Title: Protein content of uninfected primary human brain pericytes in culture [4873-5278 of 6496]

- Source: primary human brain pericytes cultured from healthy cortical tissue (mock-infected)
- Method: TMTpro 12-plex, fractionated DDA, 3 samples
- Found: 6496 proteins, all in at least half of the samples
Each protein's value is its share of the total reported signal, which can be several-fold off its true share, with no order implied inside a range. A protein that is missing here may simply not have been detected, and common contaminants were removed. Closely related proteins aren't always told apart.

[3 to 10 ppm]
- ABCA1, Phospholipid-transporting ATPase ABCA1
- ABRACL, Costars family protein ABRACL
- ABRAXAS1, BRCA1-A complex subunit Abraxas 1
- ACAD10, Acyl-CoA dehydrogenase family member 10
- ACSS3, Acyl-CoA synthetase short-chain family member 3, mitochondrial
- ACTN2, Alpha-actinin-2
- ACYP2, Acylphosphatase-2
- AFAP1, Actin filament-associated protein 1
- AFF4, AF4/FMR2 family member 4
- AGO3, Protein argonaute-3
- AK6, Adenylate kinase isoenzyme 6
- ALS2, Alsin
- ANAPC1, Anaphase-promoting complex subunit 1
- ANKIB1, Ankyrin repeat and IBR domain-containing protein 1
- APBB1, Amyloid beta precursor protein binding family B member 1
- APBB2, Amyloid beta precursor protein binding family B member 2
- APOBEC3B, DNA dC->dU-editing enzyme APOBEC-3B
- APOBEC3C, DNA dC->dU-editing enzyme APOBEC-3C
- APOBEC3G, DNA dC->dU-editing enzyme APOBEC-3G
- APTX, Aprataxin
- ARAF, Serine/threonine-protein kinase A-Raf
- ARPP19, cAMP-regulated phosphoprotein 19
- ATP9A, Probable phospholipid-transporting ATPase IIA
- AVL9, Late secretory pathway protein AVL9 homolog
- B3GALT6, Beta-1,3-galactosyltransferase 6
- B3GLCT, Beta-1,3-glucosyltransferase
- B4GALT4, Beta-1,4-galactosyltransferase 4
- B4GALT7, Beta-1,4-galactosyltransferase 7
- BAZ1A, Bromodomain adjacent to zinc finger domain protein 1A
- BCAR1, Breast cancer anti-estrogen resistance protein 1
- BCL7C, B-cell CLL/lymphoma 7 protein family member C
- BLOC1S4, Biogenesis of lysosome-related organelles complex 1 subunit 4
- BNIP3, BCL2/adenovirus E1B 19 kDa protein-interacting protein 3
- BORCS5, BLOC-1-related complex subunit 5
- BRAP, BRCA1-associated protein
- BRMS1L, Breast cancer metastasis-suppressor 1-like protein
- BSCL2, Seipin
- BTN3A2, Butyrophilin subfamily 3 member A2
- C15orf40, UPF0235 protein C15orf40
- C1orf21, Uncharacterized protein C1orf21
- C1RL, Complement C1r subcomponent-like protein
- C2orf69, Mitochondrial protein C2orf69
- CACTIN, Splicing factor Cactin
- CAMKK2, Calcium/calmodulin-dependent protein kinase kinase 2
- CAMSAP1, Calmodulin-regulated spectrin-associated protein 1
- CAMSAP2, Calmodulin-regulated spectrin-associated protein 2
- CCDC150, Coiled-coil domain-containing protein 150
- CCDC167, Coiled-coil domain-containing protein 167
- CCDC186, Coiled-coil domain-containing protein 186
- CDK16, Cyclin-dependent kinase 16
- CDK2AP1, Cyclin-dependent kinase 2-associated protein 1
- CDK6, Cyclin-dependent kinase 6
- CDKAL1, Threonylcarbamoyladenosine tRNA methylthiotransferase
- CDKN2C, Cyclin-dependent kinase 4 inhibitor C
- CENPV, Centromere protein V
- CFD, Complement factor D
- CHCHD2, Coiled-coil-helix-coiled-coil-helix domain-containing protein 2
- CHD8, Chromodomain-helicase-DNA-binding protein 8
- CHKB, Choline/ethanolamine kinase
- CHM, Rab proteins geranylgeranyltransferase component A 1
- CHST14, Carbohydrate sulfotransferase 14
- CIAO3, Cytosolic iron-sulfur assembly component 3
- CIZ1, Cip1-interacting zinc finger protein
- CNOT7, CCR4-NOT transcription complex subunit 7
- COA6, Cytochrome c oxidase assembly factor 6 homolog
- COL4A6, Collagen alpha-6(IV) chain
- COMMD8, COMM domain-containing protein 8
- COQ3, Ubiquinone biosynthesis O-methyltransferase, mitochondrial
- COQ6, Ubiquinone biosynthesis monooxygenase COQ6, mitochondrial
- CPA4, Carboxypeptidase A4
- CPNE8, Copine-8
- CRISPLD2, Cysteine-rich secretory protein LCCL domain-containing 2
- CRYAB, Alpha-crystallin B chain
- CRYL1, Lambda-crystallin homolog
- CTIF, CBP80/20-dependent translation initiation factor
- CTSS, Cathepsin S
- DAGLB, Diacylglycerol lipase-beta
- DAP, Death-associated protein 1
- DCAF1, DDB1- and CUL4-associated factor 1
- DCAF13, DDB1- and CUL4-associated factor 13
- DCAF16, DDB1- and CUL4-associated factor 16
- DCAF5, DDB1- and CUL4-associated factor 5
- DDHD2, Triacylglycerol hydrolase DDHD2
- DDX49, Probable ATP-dependent RNA helicase DDX49
- DENND4A, C-myc promoter-binding protein
- DGCR8, Microprocessor complex subunit DGCR8
- DICER1, Endoribonuclease Dicer
- DNAJC21, DnaJ homolog subfamily C member 21
- DNAJC25, DnaJ homolog subfamily C member 25
- DOK1, Docking protein 1
- DOLK, Dolichol kinase
- DPM3, Dolichol-phosphate mannosyltransferase subunit 3
- DPYD, Dihydropyrimidine dehydrogenase [NADP(+)]
- DRAM2, DNA damage-regulated autophagy modulator protein 2
- DTNBP1, Dysbindin
- DVL1, Segment polarity protein dishevelled homolog DVL-1
- DXO, Decapping and exoribonuclease protein
- DYM, Dymeclin
- EBP, 3-beta-hydroxysteroid-Delta(8),Delta(7)-isomerase
- ECM1, Extracellular matrix protein 1
- ELF1, ETS-related transcription factor Elf-1
- EMC4, ER membrane protein complex subunit 4
- EML1, Echinoderm microtubule-associated protein-like 1
- ENOSF1, Mitochondrial enolase superfamily member 1
- EP400, E1A-binding protein p400
- EPB41L5, Band 4.1-like protein 5
- EPHB4, Ephrin type-B receptor 4
- ERAL1, GTPase Era, mitochondrial
- ESS2, Splicing factor ESS-2 homolog
- EXTL2, Exostosin-like 2
- FAM136A, Protein FAM136A
- FARP2, FERM, ARHGEF and pleckstrin domain-containing protein 2
- FBLN1, Fibulin-1
- FBXL19, F-box/LRR-repeat protein 19
- FBXW11, F-box/WD repeat-containing protein 11
- FCHSD1, F-BAR and double SH3 domains protein 1
- FHIP1B, FHF complex subunit HOOK-interacting protein 1B
- FMNL2, Formin-like protein 2
- FN3K, Fructosamine-3-kinase
- FNBP1, Formin-binding protein 1
- FNBP4, Formin-binding protein 4
- FOXO3, Forkhead box protein O3
- FOXRED1, FAD-dependent oxidoreductase domain-containing protein 1
- FPGT, Fucose-1-phosphate guanylyltransferase
- FRA10AC1, Protein FRA10AC1
- FSIP2, Fibrous sheath-interacting protein 2
- FTSJ1, tRNA (cytidine(32)/guanosine(34)-2'-O)-methyltransferase
- FYN, Tyrosine-protein kinase Fyn
- GATC, Glutamyl-tRNA(Gln) amidotransferase subunit C, mitochondrial
- GLE1, mRNA export factor GLE1
- GLMN, Glomulin
- GLMP, Glycosylated lysosomal membrane protein
- GNA12, Guanine nucleotide-binding protein subunit alpha-12
- GORAB, RAB6-interacting golgin
- GPATCH1, G patch domain-containing protein 1
- GPR180, Integral membrane protein GPR180
- GPX1, Glutathione peroxidase 1
- GTF2H2, General transcription factor IIH subunit 2
- GTPBP2, GTP-binding protein 2
- GULP1, PTB domain-containing engulfment adapter protein 1
- HAUS6, HAUS augmin-like complex subunit 6
- HDAC7, Histone deacetylase 7
- HDDC3, Guanosine-3',5'-bis(diphosphate) 3'-pyrophosphohydrolase MESH1
- HELZ, Probable helicase with zinc finger domain
- HEMK2, Methyltransferase HEMK2
- HERC2, E3 ubiquitin-protein ligase HERC2
- HFE, Hereditary hemochromatosis protein
- HINT3, Adenosine 5'-monophosphoramidase HINT3
- HIP1R, Huntingtin-interacting protein 1-related protein
- HPS6, BLOC-2 complex member HPS6
- HPSE, Heparanase
- HSD17B7, 3-keto-steroid reductase/17-beta-hydroxysteroid dehydrogenase 7
- HYCC1, Hyccin
- HYPK, Huntingtin-interacting protein K
- IFNGR1, Interferon gamma receptor 1
- IFT25, Intraflagellar transport protein 25 homolog
- IFT74, Intraflagellar transport protein 74 homolog
- IGF1R, Insulin-like growth factor 1 receptor
- IL18R1, Interleukin-18 receptor 1
- ING4, Inhibitor of growth protein 4
- INTS14, Integrator complex subunit 14
- IPO13, Importin-13
- IQGAP3, Ras GTPase-activating-like protein IQGAP3
- IQSEC1, IQ motif and SEC7 domain-containing protein 1
- IRF2, Interferon regulatory factor 2
- ISG20L2, Interferon-stimulated 20 kDa exonuclease-like 2
- ITCH, E3 ubiquitin-protein ligase Itchy homolog
- ITPKC, Inositol-trisphosphate 3-kinase C
- JPH2, Junctophilin-2
- KATNAL1, Katanin p60 ATPase-containing subunit A-like 1
- KCTD21, BTB/POZ domain-containing protein KCTD21
- KCTD5, BTB/POZ domain-containing protein KCTD5
- KIAA0930, Uncharacterized protein KIAA0930
- KIAA1217, Sickle tail protein homolog
- KIF1B, Kinesin-like protein KIF1B
- KIF3A, Kinesin-like protein KIF3A
- KIN, DNA/RNA-binding protein KIN17
- LAGE3, EKC/KEOPS complex subunit LAGE3
- LGALS9, Galectin-9
- LMBR1, Limb region 1 protein homolog
- LONP2, Lon protease homolog 2, peroxisomal
- LPGAT1, Acyl-CoA:lysophosphatidylglycerol acyltransferase 1
- LPIN3, Phosphatidate phosphatase LPIN3
- LRRC57, Leucine-rich repeat-containing protein 57
- LRWD1, Leucine-rich repeat and WD repeat-containing protein 1
- LSM1, U6 snRNA-associated Sm-like protein LSm1
- LTBR, Tumor necrosis factor receptor superfamily member 3
- LYST, Lysosomal-trafficking regulator
- MAFG, Transcription factor MafG
- MALSU1, Mitochondrial assembly of ribosomal large subunit protein 1
- MAPK9, Mitogen-activated protein kinase 9
- MARF1, Meiosis regulator and mRNA stability factor 1
- MAZ, Myc-associated zinc finger protein
- MED14, Mediator of RNA polymerase II transcription subunit 14
- MED24, Mediator of RNA polymerase II transcription subunit 24
- MED25, Mediator of RNA polymerase II transcription subunit 25
- Mgu, Uroporphyrinogen-III synthase
- MID1IP1, Mid1-interacting protein 1
- MINDY1, Ubiquitin carboxyl-terminal hydrolase MINDY-1
- MLF2, Myeloid leukemia factor 2
- MLKL, Mixed lineage kinase domain-like protein
- MOCS2, Molybdopterin synthase catalytic subunit
- MORC2, ATPase MORC2
- MRM3, rRNA methyltransferase 3, mitochondrial
- MRPL35, Large ribosomal subunit protein bL35m
- MRPL54, Large ribosomal subunit protein mL54
- MTARC2, Mitochondrial amidoxime reducing component 2
- MTERF3, Transcription termination factor 3, mitochondrial
- MTERF4, Transcription termination factor 4, mitochondrial
- MTNAP1, Mitochondrial nucleoid-associated protein 1
- MYL9, Myosin regulatory light polypeptide 9
- MYO1D, Unconventional myosin-Id
- N4BP1, NEDD4-binding protein 1
- NAALADL2, Inactive N-acetylated-alpha-linked acidic dipeptidase-like protein 2
- NEDD1, Protein NEDD1
- NF2, Merlin
- NFIL3, Nuclear factor interleukin-3-regulated protein
- NFKBIA, NF-kappa-B inhibitor alpha
- NFXL1, NF-X1-type zinc finger protein NFXL1
- NMRAL1, NmrA-like family domain-containing protein 1
- NOMO3, BOS complex subunit NOMO3
- NR2C2AP, Nuclear receptor 2C2-associated protein
- NR3C1, Glucocorticoid receptor
- NSMCE1, Non-structural maintenance of chromosomes element 1 homolog
- NTMT1, N-terminal Xaa-Pro-Lys N-methyltransferase 1
- NUDT12, NAD-capped RNA hydrolase NUDT12
- NUDT16L1, Tudor-interacting repair regulator protein
- NUDT3, Diphosphoinositol polyphosphate phosphohydrolase 1
- NUDT6, Nucleoside diphosphate-linked moiety X motif 6
- NVL, Nuclear valosin-containing protein-like
- ODF2, Outer dense fiber protein 2
- OFD1, Centriole and centriolar satellite protein OFD1
- OGFOD1, Prolyl 3-hydroxylase OGFOD1
- ORC3, Origin recognition complex subunit 3
- ORC4, Origin recognition complex subunit 4
- OSBPL11, Oxysterol-binding protein-related protein 11
- OSMR, Oncostatin-M-specific receptor subunit beta
- OSTM1, Osteopetrosis-associated transmembrane protein 1
- OTUD7B, OTU domain-containing protein 7B
- PAK4, Serine/threonine-protein kinase PAK 4
- PANK2, Pantothenate kinase 2, mitochondrial
- PANX1, Pannexin-1
- PBX1, Pre-B-cell leukemia transcription factor 1
- PDK2, [Pyruvate dehydrogenase (acetyl-transferring)] kinase isozyme 2, mitochondrial
- PDXP, Chronophin
- PDZD11, PDZ domain-containing protein 11
- PEX12, Peroxisome assembly protein 12
- PGS1, CDP-diacylglycerol--glycerol-3-phosphate 3-phosphatidyltransferase, mitochondrial
- PHF14, PHD finger protein 14
- PI4KB, Phosphatidylinositol 4-kinase beta
- PIEZO1, Piezo-type mechanosensitive ion channel component 1
- PIGN, GPI ethanolamine phosphate transferase 1
- PIGU, GPI-anchor transamidase component PIGU
- PIK3CA, Phosphatidylinositol 4,5-bisphosphate 3-kinase catalytic subunit alpha isoform
- PIK3CG, Phosphatidylinositol 4,5-bisphosphate 3-kinase catalytic subunit gamma isoform
- PIP4P1, Type 1 phosphatidylinositol 4,5-bisphosphate 4-phosphatase
- PIP5K1C, Phosphatidylinositol 4-phosphate 5-kinase type-1 gamma
- PLEKHF2, Pleckstrin homology domain-containing family F member 2
- PLSCR3, Phospholipid scramblase 3
- PMF1, Polyamine-modulated factor 1
- POLB, DNA polymerase beta
- POLD2, DNA polymerase delta subunit 2
- POLR1D, DNA-directed RNA polymerases I and III subunit RPAC2
- POLR1G, DNA-directed RNA polymerase I subunit RPA34
- POLR2I, DNA-directed RNA polymerase II subunit RPB9
- POLR3D, DNA-directed RNA polymerase III subunit RPC4
- POLR3F, DNA-directed RNA polymerase III subunit RPC6
- POP4, Ribonuclease P protein subunit p29
- PPIL2, RING-type E3 ubiquitin-protein ligase PPIL2
- PPM1L, Protein phosphatase 1L
- PPP1R11, E3 ubiquitin-protein ligase PPP1R11
- PPP1R13L, RelA-associated inhibitor
- PPP1R3A, Protein phosphatase 1 regulatory subunit 3A
- PPP3CB, Serine/threonine-protein phosphatase 2B catalytic subunit beta isoform
- PPP3R1, Calcineurin subunit B type 1
- PRC1, Protein regulator of cytokinesis 1
- PRIM1, DNA primase small subunit
- PRKD2, Serine/threonine-protein kinase D2
- PRMT9, Protein arginine N-methyltransferase 9
- PTER, N-acetyltaurine hydrolase
- PTPN6, Tyrosine-protein phosphatase non-receptor type 6
- PVR, Poliovirus receptor
- PXMP4, Peroxisomal membrane protein 4
- QTRT1, Queuine tRNA-ribosyltransferase catalytic subunit 1
- RAB6B, Ras-related protein Rab-6B
- RABGAP1L, Rab GTPase-activating protein 1-like
- RANBP9, Ran-binding protein 9
- RAP2C, Ras-related protein Rap-2c
- RAPGEF1, Rap guanine nucleotide exchange factor 1
- RBL2, Retinoblastoma-like protein 2
- RBM15B, Putative RNA-binding protein 15B
- RBM7, RNA-binding protein 7
- RBMXL1, RNA binding motif protein, X-linked-like-1
- RCOR3, REST corepressor 3
- RFX5, DNA-binding protein RFX5
- RGS10, Regulator of G-protein signaling 10
- RILPL1, RILP-like protein 1
- RIPOR1, Rho family-interacting cell polarization regulator 1
- RLIG1, RNA ligase 1
- RMND5A, E3 ubiquitin-protein transferase RMND5A
- RNF113A, E3 ubiquitin-protein ligase RNF113A
- RNF167, E3 ubiquitin-protein ligase RNF167
- RPF1, Ribosome production factor 1
- RSRC1, Serine/Arginine-related protein 53
- SAAL1, Protein SAAL1
- SARDH, Sarcosine dehydrogenase, mitochondrial
- SCRN3, Secernin-3
- SDE2, Splicing regulator SDE2
- SELENOM, Selenoprotein M
- SELENOS, Selenoprotein S
- SETD2, Histone-lysine N-methyltransferase SETD2
- SFXN4, Sideroflexin-4
- SIK3, Serine/threonine-protein kinase SIK3
- SIRT2, NAD-dependent protein deacetylase sirtuin-2
- SLC12A6, Solute carrier family 12 member 6
- SLC26A2, Sulfate transporter
- SLC2A3, Solute carrier family 2, facilitated glucose transporter member 3
- SLC35A1, CMP-sialic acid transporter
- SLC35A2, UDP-galactose translocator
- SLFN11, Schlafen family member 11
- SLX9, Ribosome biogenesis protein SLX9 homolog
- SMAD3, Mothers against decapentaplegic homolog 3
- SMC5, Structural maintenance of chromosomes protein 5
- SMG5, Nonsense-mediated mRNA decay factor SMG5
- SMG8, Nonsense-mediated mRNA decay factor SMG8
- SMIM20, Small integral membrane protein 20
- SNCG, Gamma-synuclein
- SNRNP27, U4/U6.U5 small nuclear ribonucleoprotein 27 kDa protein
- SNX33, Sorting nexin-33
- SP1, Transcription factor Sp1
- SPTBN2, Spectrin beta chain, non-erythrocytic 2
- SRMS, Tyrosine-protein kinase Srms
- SRR, Serine racemase
- SRSF8, Serine/arginine-rich splicing factor 8
- SSH3, Protein phosphatase Slingshot homolog 3
- ST3GAL4, CMP-N-acetylneuraminate-beta-galactosamide-alpha-2,3-sialyltransferase 4
- STK38L, Serine/threonine-protein kinase 38-like
- STON1, Stonin-1
- SURF2, Surfeit locus protein 2
- SYNC, Syncoilin
- SYNGR1, Synaptogyrin-1
- SYNJ2, Synaptojanin-2
- TACC2, Transforming acidic coiled-coil-containing protein 2
- TAOK2, Serine/threonine-protein kinase TAO2
- TCHP, Trichoplein keratin filament-binding protein
- TCN2, Transcobalamin-2
- TCP11L1, T-complex protein 11-like protein 1
- TDRD3, Tudor domain-containing protein 3
- TFAP4, Transcription factor AP-4
- TFEB, Transcription factor EB
- TGFBR1, TGF-beta receptor type-1
- THEM4, Acyl-coenzyme A thioesterase THEM4
- TIMM17A, Mitochondrial import inner membrane translocase subunit Tim17-A
- TLE1, Transducin-like enhancer protein 1
- TLR2, Toll-like receptor 2
- TMEM131, Transmembrane protein 131
- TMEM161B, Transmembrane protein 161B
- TMEM164, Transmembrane protein 164
- TMEM209, Transmembrane protein 209
- TMEM41A, Transmembrane protein 41A
- TMEM9B, Transmembrane protein 9B
- TNRC6B, Trinucleotide repeat-containing gene 6B protein
- TOM1L1, TOM1-like protein 1
- TRAFD1, TRAF-type zinc finger domain-containing protein 1
- TRAPPC2L, Trafficking protein particle complex subunit 2-like protein
- TRIP13, Pachytene checkpoint protein 2 homolog
- TRMT11, tRNA (guanine(10)-N(2))-methyltransferase TRMT11
- TRUB2, Pseudouridylate synthase TRUB2, mitochondrial
- TSKU, Tsukushi
- TSPAN9, Tetraspanin-9
- TUBA8, Tubulin alpha-8 chain
- TXNDC11, Thioredoxin domain-containing protein 11
- TYMS, Thymidylate synthase
- UAP1L1, UDP-N-acetylhexosamine pyrophosphorylase-like protein 1
- UBE2J1, Ubiquitin-conjugating enzyme E2 J1
- UBE2J2, Ubiquitin-conjugating enzyme E2 J2
- UBP1, Upstream-binding protein 1
- UBTD1, Ubiquitin domain-containing protein 1
- UBXN8, UBX domain-containing protein 8
- UNC119B, Protein unc-119 homolog B
- UNC13B, Protein unc-13 homolog B
- UNC93B1, Protein unc-93 homolog B1
- UPF3B, Regulator of nonsense transcripts 3B
- USP13, Ubiquitin carboxyl-terminal hydrolase 13
- USP54, Ubiquitin carboxyl-terminal hydrolase 54
- VMA21, Vacuolar ATPase assembly integral membrane protein VMA21
- VPS13D, Intermembrane lipid transfer protein VPS13D
- VPS26C, Vacuolar protein sorting-associated protein 26C
- VSIG10L, V-set and immunoglobulin domain-containing protein 10-like
- WASF3, Actin-binding protein WASF3
- WDR54, WD repeat-containing protein 54
- WDR59, GATOR2 complex protein WDR59
- WIPI1, WD repeat domain phosphoinositide-interacting protein 1
- WNT5A, Protein Wnt-5a
- XPO6, Exportin-6
- XXYLT1, Xyloside xylosyltransferase 1
- YBEY, Endoribonuclease YbeY
- YIPF2, Protein YIPF2
- ZDHHC13, Palmitoyltransferase ZDHHC13
- ZEB1, Zinc finger E-box-binding homeobox 1
- ZFP36L2, mRNA decay activator protein ZFP36L2
- ZFYVE16, Zinc finger FYVE domain-containing protein 16
- ZNF24, Zinc finger protein 24
- ZNF384, Zinc finger protein 384
- ZNF592, Zinc finger protein 592
- ZNF830, Zinc finger protein 830